Metabolites and lipids detected in human skin cancer cell lines

This page covers untreated human cancer cell lines classed as skin-derived, nearly all of them melanoma lines. They were profiled by liquid chromatography–mass spectrometry using one method for polar metabolites and another for lipids.

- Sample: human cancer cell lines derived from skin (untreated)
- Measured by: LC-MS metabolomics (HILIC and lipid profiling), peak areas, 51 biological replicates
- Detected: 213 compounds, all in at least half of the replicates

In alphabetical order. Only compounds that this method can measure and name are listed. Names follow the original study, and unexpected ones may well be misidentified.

- 1-Methylnicotinamide
- 2'-Deoxyadenosine
- 2'-Deoxycytidine
- 2-Aminoadipic acid
- 2-Hydroxybutyric acid
- 2-Hydroxyglutaric acid
- 2-Oxoglutaric acid
- 3-Methyladipic acid or Pimelic acid
- 3-Phosphoglyceric acid
- 4-Pyridoxic acid
- 5-Hydroxyindoleacetic acid
- 6-Phosphogluconic acid
- Acetylcholine
- Acetylglycine
- Aconitic acid
- Adenine
- Adenosine
- Adipic acid
- Alanine
- Allantoin
- AMP
- Anserine
- Anthranilic acid
- Arginine
- Asparagine
- Aspartic acid
- beta-Alanine
- Betaine
- Butyrylcarnitine or Isobutyrylcarnitine
- cAMP
- CAR 12:0
- CAR 14:0
- CAR 16:0
- CAR 18:0
- CAR 18:1
- CAR 20:4
- CAR 2:0
- CAR 3:0
- CAR 3:0;DC
- CAR 6:0
- Carnitine
- Carnosine
- CE 14:0
- CE 16:0
- CE 16:1
- CE 18:0
- CE 18:1
- CE 18:2
- CE 18:3
- CE 20:3
- CE 20:4
- CE 20:5
- CE 22:6
- Choline
- Citric acid
- Citrulline
- CMP
- Creatine
- Creatinine
- Cystathionine
- Cytidine
- dCMP
- DG 34:1
- DG 34:2
- DG 36:1
- DG 36:2
- Dihydroxyacetone phosphate or Glyceraldehyde 3-phosphate
- Dimethylglycine
- Erythrose 4-phosphate
- Fumaric acid or Maleic acid or 2-Oxoisovaleric acid
- GABA
- Gamma-butyrobetaine
- Glucuronic acid
- Glutamic acid
- Glutamine
- Glutathione
- Glutathione disulfide
- Glycerol 3-phosphate
- Glycerophosphocholine
- Glycine
- GMP
- Guanosine
- Heptanoylcarnitine
- Hexose
- Hexose phosphate
- Histidine
- Homocysteine
- Hydroxyproline
- Hypoxanthine
- Inosine
- Inositol
- Isocitric acid
- Isoleucine
- Kynurenic acid
- Kynurenine
- Lactic acid
- Leucine
- LPC 14:0
- LPC 16:0
- LPC 16:1
- LPC 18:0
- LPC 18:1
- LPC 18:2
- LPC 20:3
- LPC 20:4
- LPC 22:6
- LPE 16:0
- LPE 18:0
- LPE 18:1
- LPE 20:4
- LPE 22:6
- Lysine
- Malic acid
- Malondialdehyde
- Methionine
- Methionine sulfoxide
- N-Carbamoyl-beta-alanine
- NAD+
- NADP+
- Nicotinamide
- NMMA
- Ornithine
- Oxalic acid
- Pantothenic acid
- PC 32:0
- PC 32:1
- PC 32:2
- PC 34:1
- PC 34:2
- PC 34:3
- PC 34:4
- PC 36:1
- PC 36:2
- PC 36:3
- PC 36:4
- PC 38:2
- PC 38:4
- PC 38:5
- PC 38:6
- PC 40:6
- Phenylalanine
- Phosphocreatine
- Phosphoenolpyruvic acid
- Proline
- Putrescine
- Pyroglutamic acid
- Ribose 5-phosphate or Ribulose 5-phosphate
- S-Adenosylhomocysteine
- Sarcosine
- Serine
- Serotonin
- SM 34:1;O2
- SM 34:2;O2
- SM 40:1;O2
- SM with a 14:0 acyl chain
- SM with a 18:0 acyl chain
- SM with a 18:1 acyl chain
- SM with a 18:2 acyl chain
- SM with a 22:1 acyl chain
- SM with a 24:0 acyl chain
- SM with a 24:1 acyl chain
- Sorbitol
- Succinic acid or Methylmalonic acid
- Symmetric dimethylarginine or Asymmetric dimethylarginine
- Taurine
- TG 46:0
- TG 46:1
- TG 46:2
- TG 48:0
- TG 48:1
- TG 48:2
- TG 48:3
- TG 50:0
- TG 50:1
- TG 50:2
- TG 50:3
- TG 52:1
- TG 52:2
- TG 52:3
- TG 52:4
- TG 52:5
- TG 54:1
- TG 54:2
- TG 54:3
- TG 54:4
- TG 54:5
- TG 54:6
- TG 54:7
- TG 56:2
- TG 56:3
- TG 56:4
- TG 56:5
- TG 56:6
- TG 56:7
- TG 56:8
- TG 58:6
- TG 58:7
- TG 58:8
- Thiamine
- Threonine
- Thymidine
- Thymine
- Tryptophan
- Tyrosine
- UDP-galactose or UDP-glucose
- UMP
- Uracil
- Uric acid
- Uridine
- Valerylcarnitine or Isovalerylcarnitine or 2-Methylbutyroylcarnitine
- Valine
- Xanthine
- Xanthosine

Because the measurements target a predefined panel, the list reflects what the assay could detect rather than features specific to melanoma. It includes glycolytic and TCA cycle intermediates, amino acids, purines and pyrimidines, acylcarnitines and phospholipid, sphingomyelin, triglyceride and cholesteryl ester species. Serotonin may partly be taken up from serum in the medium.